NADH dehydrogenase [ubiquinone] flavoprotein 1, mitochondrial (ndufv1.L), Xenopus laevis

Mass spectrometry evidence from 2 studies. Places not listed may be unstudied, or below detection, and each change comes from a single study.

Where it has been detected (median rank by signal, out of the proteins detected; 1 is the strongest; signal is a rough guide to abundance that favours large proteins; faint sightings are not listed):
animal cap blastomeres; #260 of 740 (1 study)
D11 blastomere; #260 of 430 (1 study)

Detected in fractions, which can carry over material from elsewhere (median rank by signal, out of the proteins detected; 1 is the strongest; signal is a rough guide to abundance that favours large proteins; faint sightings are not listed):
D11 blastomere, aspirated subcellular portion; #360 of 1200 (1 study)